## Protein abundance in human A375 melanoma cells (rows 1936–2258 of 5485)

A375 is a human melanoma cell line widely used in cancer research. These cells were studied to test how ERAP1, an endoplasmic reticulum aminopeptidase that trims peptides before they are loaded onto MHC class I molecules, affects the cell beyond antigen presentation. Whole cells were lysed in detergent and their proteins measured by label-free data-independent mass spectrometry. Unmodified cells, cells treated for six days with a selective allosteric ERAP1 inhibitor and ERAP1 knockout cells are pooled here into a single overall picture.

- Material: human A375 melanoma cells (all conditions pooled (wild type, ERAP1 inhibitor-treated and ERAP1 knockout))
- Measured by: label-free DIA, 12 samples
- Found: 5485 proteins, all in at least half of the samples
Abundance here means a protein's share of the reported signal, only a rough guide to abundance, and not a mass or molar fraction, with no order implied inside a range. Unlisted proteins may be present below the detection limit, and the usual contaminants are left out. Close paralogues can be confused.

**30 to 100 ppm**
- AASS, Alpha-aminoadipic semialdehyde synthase, mitochondrial [Q9UDR5]
- ABCF2, ATP-binding cassette sub-family F member 2 [Q9UG63]
- ABI1, Abl interactor 1 [Q8IZP0]
- ACADSB, Short/branched chain specific acyl-CoA dehydrogenase, mitochondrial [P45954]
- ACTR10, Actin-related protein 10 [Q9NZ32]
- ADPRS, ADP-ribosylhydrolase ARH3 [Q9NX46]
- AFAP1, Actin filament-associated protein 1 [Q8N556]
- AFAP1L2, Actin filament-associated protein 1-like 2 [Q8N4X5]
- AK3, GTP:AMP phosphotransferase AK3, mitochondrial [Q9UIJ7]
- AKAP8, A-kinase anchor protein 8 [O43823]
- ALAD, Delta-aminolevulinic acid dehydratase [P13716]
- ALDH1B1, Aldehyde dehydrogenase X, mitochondrial [P30837]
- ALDH2, Aldehyde dehydrogenase, mitochondrial [P05091]
- ALDH3A2, Aldehyde dehydrogenase family 3 member A2 [P51648]
- AMPD2, AMP deaminase 2 [Q01433]
- AP3D1, AP-3 complex subunit delta-1 [O14617]
- APOO, MICOS complex subunit MIC26 [Q9BUR5]
- ARF6, ADP-ribosylation factor 6 [P62330]
- ARFIP1, Arfaptin-1 [P53367]
- ARHGEF7, Rho guanine nucleotide exchange factor 7 [Q14155]
- ASPH, Aspartyl/asparaginyl beta-hydroxylase [Q12797]
- ATL3, Atlastin-3 [Q6DD88]
- ATP2B4, Plasma membrane calcium-transporting ATPase 4 [P23634]
- ATP5ME, ATP synthase F(0) complex subunit e, mitochondrial [P56385]
- ATP5MJ, ATP synthase F(0) complex subunit j, mitochondrial [P56378]
- ATXN10, Ataxin-10 [Q9UBB4]
- B3GAT3, Galactosylgalactosylxylosylprotein 3-beta-glucuronosyltransferase 3 [O94766]
- BABAM1, BRISC and BRCA1-A complex member 1 [Q9NWV8]
- BAG2, BAG family molecular chaperone regulator 2 [O95816]
- BAZ2A, Bromodomain adjacent to zinc finger domain protein 2A [Q9UIF9]
- BMS1, Ribosome biogenesis protein BMS1 homolog [Q14692]
- C9orf78, Splicing factor C9orf78 [Q9NZ63]
- CAMK2G, Calcium/calmodulin-dependent protein kinase type II subunit gamma [Q13555]
- CASP3, Caspase-3 [P42574]
- CBFB, Core-binding factor subunit beta [Q13951]
- CBR3, Carbonyl reductase [NADPH] 3 [O75828]
- CD2BP2, CD2 antigen cytoplasmic tail-binding protein 2 [O95400]
- CD55, Complement decay-accelerating factor [P08174]
- CD81, CD81 antigen [P60033]
- CDC73, Parafibromin [Q6P1J9]
- CDH2, Cadherin-2 [P19022]
- CDIPT, CDP-diacylglycerol--inositol 3-phosphatidyltransferase [O14735]
- CDK5, Cyclin-dependent kinase 5 [Q00535]
- CEP250, Centrosome-associated protein CEP250 [Q9BV73]
- CFAP20, Cilia- and flagella-associated protein 20 [Q9Y6A4]
- CFDP1, Craniofacial development protein 1 [Q9UEE9]
- CHAMP1, Chromosome alignment-maintaining phosphoprotein 1 [Q96JM3]
- CHERP, Calcium homeostasis endoplasmic reticulum protein [Q8IWX8]
- CHMP2B, Charged multivesicular body protein 2b [Q9UQN3]
- CIAO1, Probable cytosolic iron-sulfur protein assembly protein CIAO1 [O76071]
- CISD2, CDGSH iron-sulfur domain-containing protein 2 [Q8N5K1]
- CLTB, Clathrin light chain B [P09497]
- CLUH, Clustered mitochondria protein homolog [O75153]
- COA3, Cytochrome c oxidase assembly factor 3 homolog, mitochondrial [Q9Y2R0]
- COLGALT2, Procollagen galactosyltransferase 2 [Q8IYK4]
- COPE, Coatomer subunit epsilon [O14579]
- COPG2, Coatomer subunit gamma-2 [Q9UBF2]
- COPS4, COP9 signalosome complex subunit 4 [Q9BT78]
- COPS6, COP9 signalosome complex subunit 6 [Q7L5N1]
- COX17, Cytochrome c oxidase copper chaperone [Q14061]
- COX5A, Cytochrome c oxidase subunit 5A, mitochondrial [P20674]
- CPPED1, Serine/threonine-protein phosphatase CPPED1 [Q9BRF8]
- CPSF2, Cleavage and polyadenylation specificity factor subunit 2 [Q9P2I0]
- CRKL, Crk-like protein [P46109]
- CRTAP, Cartilage-associated protein [O75718]
- CSRP2, Cysteine and glycine-rich protein 2 [Q16527]
- CTAG1A, Cancer/testis antigen 1 [P78358]
- CTBP1, C-terminal-binding protein 1 [Q13363]
- CTNNA2, Catenin alpha-2 [P26232]
- CTNNBL1, Beta-catenin-like protein 1 [Q8WYA6]
- CUL1, Cullin-1 [Q13616]
- CUL3, Cullin-3 [Q13618]
- CYB5R1, NADH-cytochrome b5 reductase 1 [Q9UHQ9]
- CZIB, CXXC motif containing zinc binding protein [Q9NWV4]
- DAP3, Small ribosomal subunit protein mS29 [P51398]
- DCTN4, Dynactin subunit 4 [Q9UJW0]
- DCUN1D1, DCN1-like protein 1 [Q96GG9]
- DCUN1D5, DCN1-like protein 5 [Q9BTE7]
- DDRGK1, DDRGK domain-containing protein 1 [Q96HY6]
- DDX20, Probable ATP-dependent RNA helicase DDX20 [Q9UHI6]
- DHX36, ATP-dependent DNA/RNA helicase DHX36 [Q9H2U1]
- DIDO1, Death-inducer obliterator 1 [Q9BTC0]
- DNAJC11, DnaJ homolog subfamily C member 11 [Q9NVH1]
- DNAJC2, DnaJ homolog subfamily C member 2 [Q99543]
- DNTTIP2, Deoxynucleotidyltransferase terminal-interacting protein 2 [Q5QJE6]
- DOCK7, Dedicator of cytokinesis protein 7 [Q96N67]
- DPF2, Zinc finger protein ubi-d4 [Q92785]
- DPYSL3, Dihydropyrimidinase-related protein 3 [Q14195]
- DYNC1I2, Cytoplasmic dynein 1 intermediate chain 2 [Q13409]
- DYNLL2, Dynein light chain 2, cytoplasmic [Q96FJ2]
- DYNLT3, Dynein light chain Tctex-type 3 [P51808]
- ECI2, Enoyl-CoA delta isomerase 2 [O75521]
- EDC3, Enhancer of mRNA-decapping protein 3 [Q96F86]
- EHD2, EH domain-containing protein 2 [Q9NZN4]
- EIF1, Eukaryotic translation initiation factor 1 [P41567]
- EIF2B3, Translation initiation factor eIF2B subunit gamma [Q9NR50]
- EIF2B4, Translation initiation factor eIF2B subunit delta [Q9UI10]
- EIF4A2, Eukaryotic initiation factor 4A-II [Q14240]
- EIF4G3, Eukaryotic translation initiation factor 4 gamma 3 [O43432]
- ELMO1, Engulfment and cell motility protein 1 [Q92556]
- EMC1, ER membrane protein complex subunit 1 [Q8N766]
- EML4, Echinoderm microtubule-associated protein-like 4 [Q9HC35]
- ERAP1, Endoplasmic reticulum aminopeptidase 1 [Q9NZ08]
- ERLIN2, Erlin-2 [O94905]
- ESYT2, Extended synaptotagmin-2 [A0FGR8]
- EXOSC2, Exosome complex component RRP4 [Q13868]
- EXOSC5, Exosome complex component RRP46 [Q9NQT4]
- EXOSC8, Exosome complex component RRP43 [Q96B26]
- FAH, Fumarylacetoacetase [P16930]
- FAM50A, Protein FAM50A [Q14320]
- FASTKD5, FAST kinase domain-containing protein 5, mitochondrial [Q7L8L6]
- FDXR, NADPH:adrenodoxin oxidoreductase, mitochondrial [P22570]
- FHOD1, FH1/FH2 domain-containing protein 1 [Q9Y613]
- FLYWCH2, FLYWCH family member 2 [Q96CP2]
- FRG1, Protein FRG1 [Q14331]
- GAPVD1, GTPase-activating protein and VPS9 domain-containing protein 1 [Q14C86]
- GBP2, Guanylate-binding protein 2 [P32456]
- GCLM, Glutamate--cysteine ligase regulatory subunit [P48507]
- GFM1, Elongation factor G, mitochondrial [Q96RP9]
- GFPT2, Glutamine--fructose-6-phosphate aminotransferase [isomerizing] 2 [O94808]
- GLB1, Beta-galactosidase [P16278]
- GLG1, Golgi apparatus protein 1 [Q92896]
- GMPPB, Mannose-1-phosphate guanylyltransferase catalytic subunit beta [Q9Y5P6]
- GNL1, Guanine nucleotide-binding protein-like 1 [P36915]
- GPKOW, G-patch domain and KOW motifs-containing protein [Q92917]
- GPRC5A, Retinoic acid-induced protein 3 [Q8NFJ5]
- GTSF1, Gametocyte-specific factor 1 [Q8WW33]
- GYG1, Glycogenin-1 [P46976]
- HACL1, 2-hydroxyacyl-CoA lyase 1 [Q9UJ83]
- HDGFL2, Hepatoma-derived growth factor-related protein 2 [Q7Z4V5]
- HIKESHI, Protein Hikeshi [Q53FT3]
- HPDL, 4-hydroxyphenylpyruvate dioxygenase-like protein [Q96IR7]
- HYPK, Huntingtin-interacting protein K [Q9NX55]
- IFIT5, Interferon-induced protein with tetratricopeptide repeats 5 [Q13325]
- IGF2R, Cation-independent mannose-6-phosphate receptor [P11717]
- IMP4, U3 small nucleolar ribonucleoprotein protein IMP4 [Q96G21]
- IRF2BP1, Interferon regulatory factor 2-binding protein 1 [Q8IU81]
- IRF2BPL, Probable E3 ubiquitin-protein ligase IRF2BPL [Q9H1B7]
- IST1, IST1 homolog [P53990]
- ITGA3, Integrin alpha-3 [P26006]
- JAGN1, Protein jagunal homolog 1 [Q8N5M9]
- JUNB, Transcription factor JunB [P17275]
- KGD4, Alpha-ketoglutarate dehydrogenase component 4 [P82909]
- LAMB1, Laminin subunit beta-1 [P07942]
- LAMTOR1, Ragulator complex protein LAMTOR1 [Q6IAA8]
- LAMTOR4, Ragulator complex protein LAMTOR4 [Q0VGL1]
- LARS2, Leucine--tRNA ligase, mitochondrial [Q15031]
- LIG3, DNA ligase 3 [P49916]
- LPCAT2, Lysophosphatidylcholine acyltransferase 2 [Q7L5N7]
- LRRC40, Leucine-rich repeat-containing protein 40 [Q9H9A6]
- LSM12, Protein LSM12 [Q3MHD2]
- LSM14A, Protein LSM14 homolog A [Q8ND56]
- LSM2, U6 snRNA-associated Sm-like protein LSm2 [Q9Y333]
- LSM8, U6 snRNA-associated Sm-like protein LSm8 [O95777]
- LYPLAL1, Lysophospholipase-like protein 1 [Q5VWZ2]
- LZIC, Protein LZIC [Q8WZA0]
- MAGEA10, Melanoma-associated antigen 10 [P43363]
- MAPRE3, Microtubule-associated protein RP/EB family member 3 [Q9UPY8]
- MCAT, Malonyl-CoA-acyl carrier protein transacylase, mitochondrial [Q8IVS2]
- MED20, Mediator of RNA polymerase II transcription subunit 20 [Q9H944]
- MGST1, Microsomal glutathione S-transferase 1 [P10620]
- MOCOS, Molybdenum cofactor sulfurase [Q96EN8]
- MOV10, Helicase MOV-10 [Q9HCE1]
- MPHOSPH10, U3 small nucleolar ribonucleoprotein protein MPP10 [O00566]
- MRPL11, Large ribosomal subunit protein uL11m [Q9Y3B7]
- MRPL2, Large ribosomal subunit protein uL2m [Q5T653]
- MRPL38, Large ribosomal subunit protein mL38 [Q96DV4]
- MRPL53, Large ribosomal subunit protein mL53 [Q96EL3]
- MRPS18A, Large ribosomal subunit protein mL66 [Q9NVS2]
- MRPS23, Small ribosomal subunit protein mS23 [Q9Y3D9]
- MRPS25, Small ribosomal subunit protein mS25 [P82663]
- MRPS27, Small ribosomal subunit protein mS27 [Q92552]
- MRPS28, Small ribosomal subunit protein bS1m [Q9Y2Q9]
- MRPS5, Small ribosomal subunit protein uS5m [P82675]
- MRPS6, Small ribosomal subunit protein bS6m [P82932]
- MRPS9, Small ribosomal subunit protein uS9m [P82933]
- MT-ND4, NADH-ubiquinone oxidoreductase chain 4 [P03905]
- MTOR, Serine/threonine-protein kinase mTOR [P42345]
- MTX1, Metaxin-1 [Q13505]
- NACC1, Nucleus accumbens-associated protein 1 [Q96RE7]
- NCAPD2, Condensin complex subunit 1 [Q15021]
- NCSTN, Nicastrin [Q92542]
- NDRG3, Protein NDRG3 [Q9UGV2]
- NDUFA2, NADH dehydrogenase [ubiquinone] 1 alpha subcomplex subunit 2 [O43678]
- NELFA, Negative elongation factor A [Q9H3P2]
- NENF, Neudesin [Q9UMX5]
- NFKB1, Nuclear factor NF-kappa-B p105 subunit [P19838]
- NHERF2, Na(+)/H(+) exchange regulatory cofactor NHE-RF2 [Q15599]
- NIF3L1, NIF3-like protein 1 [Q9GZT8]
- NME3, Nucleoside diphosphate kinase 3 [Q13232]
- NOC4L, Nucleolar complex protein 4 homolog [Q9BVI4]
- NOL9, Polynucleotide 5'-hydroxyl-kinase NOL9 [Q5SY16]
- NPTN, Neuroplastin [Q9Y639]
- NR2C2, Nuclear receptor subfamily 2 group C member 2 [P49116]
- NUDCD1, NudC domain-containing protein 1 [Q96RS6]
- NUP160, Nuclear pore complex protein Nup160 [Q12769]
- NUP188, Nucleoporin NUP188 [Q5SRE5]
- NUP210, Nuclear pore membrane glycoprotein 210 [Q8TEM1]
- OSBPL8, Oxysterol-binding protein-related protein 8 [Q9BZF1]
- OVCA2, Esterase OVCA2 [Q8WZ82]
- PAK1IP1, p21-activated protein kinase-interacting protein 1 [Q9NWT1]
- PBDC1, Protein PBDC1 [Q9BVG4]
- PCBP4, Poly(rC)-binding protein 4 [P57723]
- PCDH19, Protocadherin-19 [Q8TAB3]
- PCK2, Phosphoenolpyruvate carboxykinase [GTP], mitochondrial [Q16822]
- PDCD4, Programmed cell death protein 4 [Q53EL6]
- PEX11B, Peroxisomal membrane protein 11B [O96011]
- PHKA1, Phosphorylase b kinase regulatory subunit alpha, skeletal muscle isoform [P46020]
- PHKA2, Phosphorylase b kinase regulatory subunit alpha, liver isoform [P46019]
- PI4K2A, Phosphatidylinositol 4-kinase type 2-alpha [Q9BTU6]
- PIK3R4, Phosphoinositide 3-kinase regulatory subunit 4 [Q99570]
- PITRM1, Presequence protease, mitochondrial [Q5JRX3]
- PLGRKT, Plasminogen receptor (KT) [Q9HBL7]
- PLIN2, Perilipin-2 [Q99541]
- PNO1, RNA-binding protein PNO1 [Q9NRX1]
- PNPT1, Polyribonucleotide nucleotidyltransferase 1, mitochondrial [Q8TCS8]
- POLDIP2, Polymerase delta-interacting protein 2 [Q9Y2S7]
- POLR1C, DNA-directed RNA polymerases I and III subunit RPAC1 [O15160]
- POLR1G, DNA-directed RNA polymerase I subunit RPA34 [O15446]
- POLR2F, DNA-directed RNA polymerases I, II, and III subunit RPABC2 [P61218]
- POP1, Ribonucleases P/MRP protein subunit POP1 [Q99575]
- PPIC, Peptidyl-prolyl cis-trans isomerase C [P45877]
- PPIL1, Peptidyl-prolyl cis-trans isomerase-like 1 [Q9Y3C6]
- PPIL4, Peptidyl-prolyl cis-trans isomerase-like 4 [Q8WUA2]
- PPM1A, Protein phosphatase 1A [P35813]
- PPP1R7, Protein phosphatase 1 regulatory subunit 7 [Q15435]
- PRKAA1, 5'-AMP-activated protein kinase catalytic subunit alpha-1 [Q13131]
- PRKACA, cAMP-dependent protein kinase catalytic subunit alpha [P17612]
- PRPF38A, Pre-mRNA-splicing factor 38A [Q8NAV1]
- PRPS1, Ribose-phosphate pyrophosphokinase 1 [P60891]
- PRPSAP2, Phosphoribosyl pyrophosphate synthase-associated protein 2 [O60256]
- PSMB8, Proteasome subunit beta type-8 [P28062]
- PUS1, Pseudouridylate synthase 1 homolog [Q9Y606]
- PUS7, Pseudouridylate synthase 7 homolog [Q96PZ0]
- PYCR1, Pyrroline-5-carboxylate reductase 1, mitochondrial [P32322]
- QTRT1, Queuine tRNA-ribosyltransferase catalytic subunit 1 [Q9BXR0]
- RAB34, Ras-related protein Rab-34 [Q9BZG1]
- RAB5B, Ras-related protein Rab-5B [P61020]
- RAD50, DNA repair protein RAD50 [Q92878]
- RB1, Retinoblastoma-associated protein [P06400]
- RBBP9, Serine hydrolase RBBP9 [O75884]
- RBM10, RNA-binding protein 10 [P98175]
- RBM22, Pre-mRNA-splicing factor RBM22 [Q9NW64]
- RBM27, RNA-binding protein 27 [Q9P2N5]
- RCL1, RNA 3'-terminal phosphate cyclase-like protein [Q9Y2P8]
- RELA, Transcription factor p65 [Q04206]
- RFC3, Replication factor C subunit 3 [P40938]
- RFC4, Replication factor C subunit 4 [P35249]
- RNMT, mRNA cap guanine-N(7) methyltransferase [O43148]
- RPS6KA1, Ribosomal protein S6 kinase alpha-1 [Q15418]
- RPTOR, Regulatory-associated protein of mTOR [Q8N122]
- RTCA, RNA 3'-terminal phosphate cyclase [O00442]
- SAR1B, Small COPII coat GTPase SAR1B [Q9Y6B6]
- SCAMP1, Secretory carrier-associated membrane protein 1 [O15126]
- SCFD1, Sec1 family domain-containing protein 1 [Q8WVM8]
- SDAD1, Protein SDA1 homolog [Q9NVU7]
- SEC24A, Protein transport protein Sec24A [O95486]
- SEH1L, Nucleoporin SEH1 [Q96EE3]
- SEL1L, Protein sel-1 homolog 1 [Q9UBV2]
- SERF2, Small EDRK-rich factor 2 [P84101]
- SETD3, Actin-histidine N-methyltransferase [Q86TU7]
- SF3B4, Splicing factor 3B subunit 4 [Q15427]
- SGTA, Small glutamine-rich tetratricopeptide repeat-containing protein alpha [O43765]
- SH3BGRL, Adapter SH3BGRL [O75368]
- SIGMAR1, Sigma non-opioid intracellular receptor 1 [Q99720]
- SLC25A20, Mitochondrial carnitine/acylcarnitine carrier protein [O43772]
- SLC44A1, Choline transporter-like protein 1 [Q8WWI5]
- SMC1B, Structural maintenance of chromosomes protein 1B [Q8NDV3]
- SMC2, Structural maintenance of chromosomes protein 2 [O95347]
- SNCA, Alpha-synuclein [P37840]
- SNTB2, Beta-2-syntrophin [Q13425]
- SOAT1, Sterol O-acyltransferase 1 [P35610]
- SPAG9, C-Jun-amino-terminal kinase-interacting protein 4 [O60271]
- SPART, Spartin [Q8N0X7]
- STAU2, Double-stranded RNA-binding protein Staufen homolog 2 [Q9NUL3]
- STX4, Syntaxin-4 [Q12846]
- SUN2, SUN domain-containing protein 2 [Q9UH99]
- SUPT4H1, Transcription elongation factor SPT4 [P63272]
- SYAP1, Synapse-associated protein 1 [Q96A49]
- SYPL1, Synaptophysin-like protein 1 [Q16563]
- SZRD1, SUZ RNA-binding domain-containing [Q7Z422]
- TACO1, Translational activator of cytochrome c oxidase 1 [Q9BSH4]
- TATDN1, Deoxyribonuclease TATDN1 [Q6P1N9]
- TBC1D15, TBC1 domain family member 15 [Q8TC07]
- TERF2IP, Telomeric repeat-binding factor 2-interacting protein 1 [Q9NYB0]
- TEX10, Testis-expressed protein 10 [Q9NXF1]
- THOC3, THO complex subunit 3 [Q96J01]
- THSD7B, Thrombospondin type-1 domain-containing protein 7B [Q9C0I4]
- TMA16, Translation machinery-associated protein 16 [Q96EY4]
- TNKS1BP1, 182 kDa tankyrase-1-binding protein [Q9C0C2]
- TOR1AIP2, Torsin-1A-interacting protein 2 [Q8NFQ8]
- TP53I3, Quinone oxidoreductase PIG3 [Q53FA7]
- TRAF1, TNF receptor-associated factor 1 [Q13077]
- TRAM1, Translocating chain-associated membrane protein 1 [Q15629]
- TRAPPC3, Trafficking protein particle complex subunit 3 [O43617]
- TRIP13, Pachytene checkpoint protein 2 homolog [Q15645]
- TSNAX, Translin-associated protein X [Q99598]
- TSPO, Translocator protein [P30536]
- TTI1, TELO2-interacting protein 1 homolog [O43156]
- UBA6, Ubiquitin-like modifier-activating enzyme 6 [A0AVT1]
- UBE2O, (E3-independent) E2 ubiquitin-conjugating enzyme [Q9C0C9]
- UBE3A, Ubiquitin-protein ligase E3A [Q05086]
- UBFD1, Ubiquitin domain-containing protein UBFD1 [O14562]
- UBXN7, UBX domain-containing protein 7 [O94888]
- UCHL3, Ubiquitin carboxyl-terminal hydrolase isozyme L3 [P15374]
- USP11, Ubiquitin carboxyl-terminal hydrolase 11 [P51784]
- VCPIP1, Deubiquitinating protein VCPIP1 [Q96JH7]
- VPS18, Vacuolar protein sorting-associated protein 18 homolog [Q9P253]
- VPS25, Vacuolar protein-sorting-associated protein 25 [Q9BRG1]
- VPS28, Vacuolar protein sorting-associated protein 28 homolog [Q9UK41]
- WDR26, WD repeat-containing protein 26 [Q9H7D7]
- WDR3, WD repeat-containing protein 3 [Q9UNX4]
- WDR36, WD repeat-containing protein 36 [Q8NI36]
- XPO7, Exportin-7 [Q9UIA9]
- YKT6, Synaptobrevin homolog YKT6 [O15498]
- ZC3H14, Zinc finger CCCH domain-containing protein 14 [Q6PJT7]
- ZC3H15, Zinc finger CCCH domain-containing protein 15 [Q8WU90]
- ZC3H18, Zinc finger CCCH domain-containing protein 18 [Q86VM9]
- ZC3H4, Zinc finger CCCH domain-containing protein 4 [Q9UPT8]
- ZC3HAV1, Zinc finger CCCH-type antiviral protein 1 [Q7Z2W4]
- ZC3HC1, Zinc finger C3HC-type protein 1 [Q86WB0]
- ZNF536, Zinc finger protein 536 [O15090]
- ZPR1, Zinc finger protein ZPR1 [O75312]